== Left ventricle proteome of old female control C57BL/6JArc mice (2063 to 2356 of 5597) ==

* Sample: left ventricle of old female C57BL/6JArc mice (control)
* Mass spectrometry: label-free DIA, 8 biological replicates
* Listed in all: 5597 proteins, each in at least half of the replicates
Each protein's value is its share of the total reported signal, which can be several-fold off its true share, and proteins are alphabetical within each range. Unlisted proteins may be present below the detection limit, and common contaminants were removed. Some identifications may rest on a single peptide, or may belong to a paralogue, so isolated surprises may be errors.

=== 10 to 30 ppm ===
Protein AAR2 homolog (Aar2) [Q9D2V5]; Phosphatidylcholine translocator ABCB4 (Abcb4) [P21440]; ATP-binding cassette sub-family F member 1 (Abcf1) [Q6P542]; Actin-binding LIM protein 2 (Ablim2) [Q8BL65]; Acetyl-CoA carboxylase 1 (Acaca) [Q5SWU9]; Aminoacylase-1 (Acy1) [Q99JW2]; Alpha-adducin (Add1) [Q9QYC0]; Gamma-adducin (Add3) [Q9QYB5]; Mitochondrial inner membrane m-AAA protease component AFG3L1 (Afg3l1) [Q920A7]; Protein argonaute-2 (Ago2) [Q8CJG0].
Aldehyde dehydrogenase X, mitochondrial (Aldh1b1) [Q9CZS1]; Alpha-ketoglutarate-dependent dioxygenase alkB homolog 3 (Alkbh3) [Q8K1E6]; Ankyrin repeat and LEM domain-containing protein 2 (Ankle2) [Q6P1H6]; Ankyrin repeat and SAM domain-containing protein 1A (Anks1a) [P59672]; Acidic leucine-rich nuclear phosphoprotein 32 family member B (Anp32b) [Q9EST5]; DNA repair nuclease/redox regulator APEX1 (Apex1) [P28352]; Apolipoprotein C-I (Apoc1) [P34928]; ADP-ribosylation factor 4 (Arf4) [P61750]; Rho guanine nucleotide exchange factor 1 (Arhgef1) [Q61210]; E3 ubiquitin-protein ligase ARIH1 (Arih1) [Q9Z1K5].
ADP-ribosylation factor-like protein 1 (Arl1) [P61211]; ADP-ribosylation factor-like protein 8A (Arl8a) [Q8VEH3]; Actin-related protein 2/3 complex subunit 1B (Arpc1b) [Q9WV32]; Ankyrin repeat and SOCS box protein 2 (Asb2) [Q8K0L0]; Small ribosomal subunit protein mS38 (Aurkaip1) [Q9DCJ7]; Bromodomain adjacent to zinc finger domain protein 2A (Baz2a) [Q91YE5]; Vesicle transport protein SEC20 (Bnip1) [Q6QD59]; BCL2/adenovirus E1B 19 kDa protein-interacting protein 3 (Bnip3) [O55003]; Butyrophilin-like protein 9 (Btnl9) [Q8BJE2]; Mitotic checkpoint protein BUB3 (Bub3) [Q9WVA3].
Complement C4-B (C4b) [P01029]; Carbonic anhydrase 14 (Ca14) [Q9WVT6]; Calcyclin-binding protein (Cacybp) [Q9CXW3]; Caprin-1 (Caprin1) [Q60865]; Caspase recruitment domain-containing protein 19 (Card19) [Q9D1I2]; Carnosine N-methyltransferase (Carnmt1) [Q80UY1]; Coiled-coil domain-containing protein 124 (Ccdc124) [Q9D8X2]; Coiled-coil domain-containing protein 127 (Ccdc127) [Q3TC33]; Mitochondrial potassium channel (Ccdc51) [Q3URS9]; Serine-rich coiled-coil domain-containing protein 2 (Ccser2) [Q3UHI0].
CD151 antigen (Cd151) [O35566]; ADP-ribosyl cyclase/cyclic ADP-ribose hydrolase 1 (Cd38) [P56528]; Leukocyte surface antigen CD47 (Cd47) [Q61735]; Centrosomal protein of 131 kDa (Cep131) [Q62036]; Charged multivesicular body protein 2a (Chmp2a) [Q9DB34]; Chloride channel CLIC-like protein 1 (Clcc1) [Q99LI2]; Clathrin interactor 1 (Clint1) [Q99KN9]; Putative lipid scramblase CLPTM1 (Clptm1) [Q8VBZ3]; Protein canopy homolog 2 (Cnpy2) [Q9QXT0]; Cytochrome c oxidase assembly factor 6 homolog (Coa6) [Q8BGD8].
Collagen alpha-1(XVIII) chain (Col18a1) [P39061]; Coatomer subunit gamma-1 (Copg1) [Q9QZE5]; Coactosin-like protein (Cotl1) [Q9CQI6]; Carboxypeptidase N subunit 2 (Cpn2) [Q9DBB9]; Crk-like protein (Crkl) [P47941]; Cold shock domain-containing protein E1 (Csde1) [Q91W50]; Casein kinase II subunit alpha (Csnk2a1) [Q60737]; CTP synthase 1 (Ctps1) [P70698]; Cathepsin Z (Ctsz) [Q9WUU7]; Cullin-1 (Cul1) [Q9WTX6].
Cullin-2 (Cul2) [Q9D4H8]; Cytochrome P450 2U1 (Cyp2u1) [Q9CX98]; UPF0462 protein C4orf33 homolog (D3Ertd751e) [Q8BGN2]; Drebrin-like protein (Dbnl) [Q62418]; Dynactin subunit 4 (Dctn4) [Q8CBY8]; DCN1-like protein 2 (Dcun1d2) [Q8BZJ7]; Protein DEK (Dek) [Q7TNV0]; Derlin-1 (Derl1) [Q99J56]; Dehydrogenase/reductase SDR family member 7 (Dhrs7) [Q9CXR1]; DnaJ homolog subfamily B member 6 (Dnajb6) [O54946].
DNL-type zinc finger protein (Dnlz) [Q9D113]; Dipeptidyl peptidase 3 (Dpp3) [Q99KK7]; Developmentally-regulated GTP-binding protein 2 (Drg2) [Q9QXB9]; Protein EFR3 homolog A (Efr3a) [Q8BG67]; 116 kDa U5 small nuclear ribonucleoprotein component (Eftud2) [O08810]; Eukaryotic translation initiation factor 1A, X-chromosomal (Eif1ax) [Q8BMJ3]; Eukaryotic translation initiation factor 3 subunit M (Eif3m) [Q99JX4]; Eukaryotic initiation factor 4A-III (Eif4a3) [Q91VC3]; Eukaryotic translation initiation factor 5 (Eif5) [P59325]; Eukaryotic translation initiation factor 5B (Eif5b) [Q05D44].
Eukaryotic translation initiation factor 6 (Eif6) [O55135]; ER membrane protein complex subunit 2 (Emc2) [Q9CRD2]; ER membrane protein complex subunit 6 (Emc6) [Q9CQW0]; Endoplasmic reticulum membrane protein complex subunit 7 (Emc7) [Q9EP72]; Emerin (Emd) [O08579]; Gamma-enolase (Eno2) [P17183]; Enolase-phosphatase E1 (Enoph1) [Q8BGB7]; Ectonucleoside triphosphate diphosphohydrolase 1 (Entpd1) [P55772]; Endoplasmic reticulum aminopeptidase 1 (Erap1) [Q9EQH2]; ERI1 exoribonuclease 3 (Eri3) [Q8C460].
Endothelial cell-selective adhesion molecule (Esam) [Q925F2]; Extended synaptotagmin-1 (Esyt1) [Q3U7R1]; FAS-associated factor 1 (Faf1) [P54731]; Protein FAM114A2 (Fam114a2) [Q8VE88]; Protein FAM98B (Fam98b) [Q80VD1]; Fibrillin-1 (Fbn1) [Q61554]; Four and a half LIM domains protein 3 (Fhl3) [Q9R059]; Peptidyl-prolyl cis-trans isomerase FKBP8 (Fkbp8) [O35465]; Formin-like protein 3 (Fmnl3) [Q6ZPF4]; Fibronectin type III and SPRY domain-containing protein 2 (Fsd2) [Q8BZ52].
Lysosomal alpha-glucosidase (Gaa) [P70699]; Glutamyl-tRNA(Gln) amidotransferase subunit B, mitochondrial (Gatb) [Q99JT1]; Glutamate--cysteine ligase regulatory subunit (Gclm) [O09172]; Guanine nucleotide-binding protein G(q) subunit alpha (Gnaq) [P21279]; Bifunctional UDP-N-acetylglucosamine 2-epimerase/N-acetylmannosamine kinase (Gne) [Q91WG8]; Guanine nucleotide-binding protein G(I)/G(S)/G(O) subunit gamma-12 (Gng12) [Q9DAS9]; Guanine nucleotide-binding protein G(I)/G(S)/G(O) subunit gamma-5 (Gng5) [Q80SZ7]; Glucosamine-6-phosphate deaminase 1 (Gnpda1) [O88958]; Glycosylphosphatidylinositol-anchored high density lipoprotein-binding protein 1 (Gpihbp1) [Q9D1N2]; Glutathione S-transferase theta-1 (Gstt1) [Q64471].
Histone H3.1 (H3c1/H3c2) [P68433]; Histidine--tRNA ligase, mitochondrial (Hars2) [Q99KK9]; Histone deacetylase 2 (Hdac2) [P70288]; Probable E3 ubiquitin-protein ligase HERC4 (Herc4) [Q6PAV2]; High mobility group protein B3 (Hmgb3) [O54879]; Histamine N-methyltransferase (Hnmt) [Q91VF2]; Heterogeneous nuclear ribonucleoprotein U-like protein 1 (Hnrnpul1) [Q8VDM6]; Inactive hydroxysteroid dehydrogenase-like protein 1 (Hsdl1) [Q8BTX9]; E3 ubiquitin-protein ligase HUWE1 (Huwe1) [Q7TMY8]; Interferon-induced transmembrane protein 3 (Ifitm3) [Q9CQW9].
Insulin-like growth factor-binding protein 7 (Igfbp7) [Q61581]; Ig gamma-1 chain C region, membrane-bound form (Ighg1) [P01869]; Interleukin enhancer-binding factor 3 (Ilf3) [Q9Z1X4]; Inositol monophosphatase 2 (Impa2) [Q91UZ5]; Inositol polyphosphate-5-phosphatase A (Inpp5a) [Q7TNC9]; Phosphatidylinositol 3,4,5-trisphosphate 5-phosphatase 2 (Inppl1) [Q6P549]; Inositol-3-phosphate synthase 1 (Isyna1) [Q9JHU9]; Inositol 1,4,5-trisphosphate-gated calcium channel ITPR1 (Itpr1) [P11881]; Inositol 1,4,5-trisphosphate-gated calcium channel ITPR2 (Itpr2) [Q9Z329]; Inositol 1,4,5-trisphosphate-gated calcium channel ITPR3 (Itpr3) [P70227].
Influenza virus NS1A-binding protein homolog (Ivns1abp) [Q920Q8]; ATP-sensitive inward rectifier potassium channel 11 (Kcnj11) [Q61743]; Kinesin light chain 2 (Klc2) [O88448]; Importin subunit alpha-7 (Kpna6) [O35345]; Kinase suppressor of Ras 2 (Ksr2) [Q3UVC0]; Serine beta-lactamase-like protein LACTB, mitochondrial (Lactb) [Q9EP89]; Ragulator complex protein LAMTOR1 (Lamtor1) [Q9CQ22]; Ragulator complex protein LAMTOR2 (Lamtor2) [Q9JHS3]; Ragulator complex protein LAMTOR5 (Lamtor5) [Q9D1L9]; LanC-like protein 2 (Lancl2) [Q9JJK2].
Lipid droplet-associated hydrolase (Ldah) [Q8BVA5]; Leukemia inhibitory factor receptor (Lifr) [P42703]; Lipoyl amidotransferase LIPT1, mitochondrial (Lipt1) [Q8VCM4]; Octanoyl-[acyl-carrier-protein]:protein N-octanoyltransferase LIPT2, mitochondrial (Lipt2) [Q9D009]; Leucine-rich repeat-containing protein 10 (Lrrc10) [Q8K3W2]; Leucine-rich repeat-containing protein 39 (Lrrc39) [Q8BGI7]; Leucine-rich repeat-containing protein 57 (Lrrc57) [Q9D1G5]; U6 snRNA-associated Sm-like protein LSm8 (Lsm8) [Q6ZWM4]; Acyl-protein thioesterase 2 (Lypla2) [Q9WTL7]; m-AAA protease-interacting protein 1, mitochondrial (Maip1) [Q8BHE8].
Dual specificity mitogen-activated protein kinase kinase 6 (Map2k6) [P70236]; Myristoylated alanine-rich C-kinase substrate (Marcks) [P26645]; Muscleblind-like protein 2 (Mbnl2) [Q8C181]; Mitofusin-2 (Mfn2) [Q80U63]; MOB-like protein phocein (Mob4) [Q6PEB6]; Large ribosomal subunit protein uL1m (Mrpl1) [Q99N96]; Large ribosomal subunit protein uL10m (Mrpl10) [Q3TBW2]; Large ribosomal subunit protein bL32m (Mrpl32) [Q9DCI9]; Large ribosomal subunit protein mL40 (Mrpl40) [Q9Z2Q5]; Large ribosomal subunit protein mL54 (Mrpl54) [Q9CPW3].
Small ribosomal subunit protein uS15m (Mrps15) [Q9DC71]; Large ribosomal subunit protein mL66 (Mrps18a) [Q99N85]; Small ribosomal subunit protein mS35 (Mrps35) [Q8BJZ4]; Myotubularin (Mtm1) [Q9Z2C5]; Peptide chain release factor 1-like, mitochondrial (Mtrf1l) [Q8BJU9]; Myc target protein 1 (Myct1) [Q8R411]; Myosin light chain kinase, smooth muscle (Mylk) [Q6PDN3]; Alpha-N-acetylgalactosaminidase (Naga) [Q9QWR8]; Nicotinate phosphoribosyltransferase (Naprt) [Q8CC86]; Protein NDRG1 (Ndrg1) [Q62433].
BOS complex subunit NOMO1 (Nomo1) [Q6GQT9]; Nuclear protein localization protein 4 homolog (Nploc4) [P60670]; 5'(3')-deoxyribonucleotidase, cytosolic type (Nt5c) [Q9JM14]; 7-methylguanosine phosphate-specific 5'-nucleotidase (Nt5c3b) [Q3UFY7]; NAD(P)H pyrophosphatase NUDT13, mitochondrial (Nudt13) [Q8JZU0]; ADP-sugar pyrophosphatase (Nudt5) [Q9JKX6]; UDP-N-acetylglucosamine--peptide N-acetylglucosaminyltransferase 110 kDa subunit (Ogt) [Q8CGY8]; Metalloendopeptidase OMA1, mitochondrial (Oma1) [Q9D8H7]; Ig heavy chain V-III region J606 (P01801); Platelet-activating factor acetylhydrolase IB subunit alpha2 (Pafah1b2) [Q61206].
Polyadenylate-binding protein-interacting protein 1 (Paip1) [Q8VE62]; Serine/threonine-protein kinase PAK 2 (Pak2) [Q8CIN4]; Protein PALS2 (Pals2) [Q9JLB0]; Prenylcysteine oxidase 1 (Pcyox1) [Q9CQF9]; Choline-phosphate cytidylyltransferase A (Pcyt1a) [P49586]; Programmed cell death protein 10 (Pdcd10) [Q8VE70]; Pyridoxal kinase (Pdxk) [Q8K183]; Peroxisomal biogenesis factor 19 (Pex19) [Q8VCI5]; Peroxisomal biogenesis factor 3 (Pex3) [Q9QXY9]; Prefoldin subunit 1 (Pfdn1) [Q9CWM4].
Serine/threonine-protein phosphatase PGAM5, mitochondrial (Pgam5) [Q8BX10]; Polyhomeotic-like protein 1 (Phc1) [Q64028]; Phosphorylase b kinase regulatory subunit alpha, skeletal muscle isoform (Phka1) [P18826]; Phosphorylase b kinase regulatory subunit beta (Phkb) [Q7TSH2]; Phytanoyl-CoA dioxygenase, peroxisomal (Phyh) [O35386]; Phytanoyl-CoA dioxygenase domain-containing protein 1 (Phyhd1) [Q9DB26]; Phosphatidylinositol 4-kinase alpha (Pi4ka) [E9Q3L2]; Peptidyl-prolyl cis-trans isomerase NIMA-interacting 1 (Pin1) [Q9QUR7]; cAMP-dependent protein kinase inhibitor gamma (Pkig) [O70139]; Calcium-independent phospholipase A2-gamma (Pnpla8) [Q8K1N1].
Protein phosphatase methylesterase 1 (Ppme1) [Q8BVQ5]; Protoporphyrinogen oxidase (Ppox) [P51175]; Protein phosphatase 1 regulatory subunit 12C (Ppp1r12c) [Q3UMT1]; Serine/threonine-protein phosphatase 2A 56 kDa regulatory subunit beta isoform (Ppp2r5b) [Q6PD28]; Calcineurin subunit B type 1 (Ppp3r1) [Q63810]; Serine/threonine-protein phosphatase 6 regulatory subunit 3 (Ppp6r3) [Q922D4]; 5'-AMP-activated protein kinase subunit beta-2 (Prkab2) [Q6PAM0]; Protein arginine N-methyltransferase 1 (Prmt1) [Q9JIF0]; Proteasome activator complex subunit 3 (Psme3) [P61290]; Prothymosin alpha (Ptma) [P26350].
Parathymosin (Ptms) [Q9D0J8]; Peptidyl-tRNA hydrolase 2, mitochondrial (Ptrh2) [Q8R2Y8]; Pyrroline-5-carboxylate reductase 3 (Pycr3) [Q9DCC4]; UV excision repair protein RAD23 homolog A (Rad23a) [P54726]; RNA-binding protein Raly (Raly) [Q64012]; Probable arginine--tRNA ligase, mitochondrial (Rars2) [Q3U186]; Histone-binding protein RBBP7 (Rbbp7) [Q60973]; RNA-binding motif protein, X chromosome (Rbmx) [Q9WV02]; CapZ-interacting protein (Rcsd1) [Q3UZA1]; Protein RER1 (Rer1) [Q9CQU3].
Rho-related GTP-binding protein RhoG (Rhog) [P84096]; RNA 3'-terminal phosphate cyclase (RtcA) [Q9D7H3]; RuvB-like 2 (Ruvbl2) [Q9WTM5]; Deoxynucleoside triphosphate triphosphohydrolase SAMHD1 (Samhd1) [Q60710]; Secretory carrier-associated membrane protein 1 (Scamp1) [Q8K021]; Lysosome membrane protein 2 (Scarb2) [O35114]; Serine dehydratase-like (Sdsl) [Q8R238]; Septin-8 (Septin8) [Q8CHH9]; Protein SET (Set) [Q9EQU5]; Serine hydroxymethyltransferase, cytosolic (Shmt1) [P50431].
Equilibrative nucleoside transporter 1 (Slc29a1) [Q9JIM1]; Adenosine 3'-phospho 5'-phosphosulfate transporter 1 (Slc35b2) [Q91ZN5]; Solute carrier family 35 member F6 (Slc35f6) [Q8VE96]; Sodium/calcium exchanger 2 (Slc8a2) [Q8K596]; STE20-like serine/threonine-protein kinase (Slk) [O54988]; SWI/SNF-related matrix-associated actin-dependent regulator of chromatin subfamily B member 1 (Smarcb1) [Q9Z0H3]; Small integral membrane protein 12 (Smim12) [Q78RX3]; Sphingomyelin phosphodiesterase 2 (Smpd2) [O70572]; NHP2-like protein 1 (Snu13) [Q9D0T1]; Signal peptidase complex subunit 2 (Spcs2) [Q9CYN2].
Serine/arginine-rich splicing factor 4 (Srsf4) [Q8VE97]; Lupus La protein homolog (Ssb) [P32067]; Translocon-associated protein subunit delta (Ssr4) [Q62186]; Signal transducer and activator of transcription 5B (Stat5b) [P42232]; Metalloreductase STEAP3 (Steap3) [Q8CI59]; E3 ubiquitin-protein ligase CHIP (Stub1) [Q9WUD1]; Syntaxin-4 (Stx4) [P70452]; Tubulin-specific chaperone cofactor E-like protein (Tbcel) [Q8C5W3]; Telomere length regulation protein TEL2 homolog (Telo2) [Q9DC40]; Transferrin receptor protein 1 (Tfrc) [Q62351].
Thrombomodulin (Thbd) [P15306]; Thimet oligopeptidase (Thop1) [Q8C1A5]; Mitochondrial import inner membrane translocase subunit Tim17-A (Timm17a) [Q9Z0V8]; Mitochondrial import inner membrane translocase subunit Tim8 B (Timm8b) [P62077]; Tight junction protein 1 (Tjp1) [P39447]; Transmembrane 9 superfamily member 3 (Tm9sf3) [Q9ET30]; Transmembrane protein 186 (Tmem186) [Q9CR76]; Tropomodulin-4 (Tmod4) [Q9JLH8]; Serine/threonine-protein kinase TNNI3K (Tnni3k) [Q5GIG6]; Transportin-1 (Tnpo1) [Q8BFY9].
Toll-interacting protein (Tollip) [Q9QZ06]; Mitochondrial import receptor subunit TOM34 (Tomm34) [Q9CYG7]; Tumor protein D52 (Tpd52) [Q62393]; Tubulin polymerization-promoting protein (Tppp) [Q7TQD2]; Transformer-2 protein homolog alpha (Tra2a) [Q6PFR5]; Trafficking protein particle complex subunit 3 (Trappc3) [O55013]; Tripartite motif-containing protein 42 (Trim42) [Q9D2H5]; Translin (Tsn) [Q62348]; Tetratricopeptide repeat protein 19, mitochondrial (Ttc19) [Q8CC21]; Twinfilin-1 (Twf1) [Q91YR1].
Thioredoxin domain-containing protein 12 (Txndc12) [Q9CQU0]; SUMO-activating enzyme subunit 2 (Uba2) [Q9Z1F9]; Ubiquitin-conjugating enzyme E2 R2 (Ube2r2) [Q6ZWZ2]; Ubiquitin-conjugating enzyme E2 variant 2 (Ube2v2) [Q9D2M8]; E3 ubiquitin-protein ligase UBR4 (Ubr4) [A2AN08]; UDP-glucose:glycoprotein glucosyltransferase 1 (Uggt1) [Q6P5E4]; Regulator of nonsense transcripts 1 (Upf1) [Q9EPU0]; General vesicular transport factor p115 (Uso1) [Q9Z1Z0]; Valine--tRNA ligase, mitochondrial (Vars2) [Q3U2A8]; Vasodilator-stimulated phosphoprotein (Vasp) [P70460].
Vitamin K epoxide reductase complex subunit 1 (Vkorc1) [Q9CRC0]; Very low-density lipoprotein receptor (Vldlr) [P98156]; Intermembrane lipid transfer protein VPS13C (Vps13c) [Q8BX70]; Vacuolar protein sorting-associated protein 26B (Vps26b) [Q8C0E2]; Vacuolar protein sorting-associated protein 28 homolog (Vps28) [Q9D1C8]; Vacuolar protein sorting-associated protein 4A (Vps4a) [Q8VEJ9]; Vacuolar protein sorting-associated protein VTA1 homolog (Vta1) [Q9CR26]; Vesicle transport through interaction with t-SNAREs homolog 1B (Vti1b) [O88384]; von Willebrand factor A domain-containing protein 1 (Vwa1) [Q8R2Z5]; WD repeat domain phosphoinositide-interacting protein 1 (Wipi1) [Q8R3E3].
XK-related protein 5 (Xkr5) [Q5GH66]; Exportin-1 (Xpo1) [Q6P5F9]; Protein YIF1B (Yif1b) [Q9CX30]; Synaptobrevin homolog YKT6 (Ykt6) [Q9CQW1].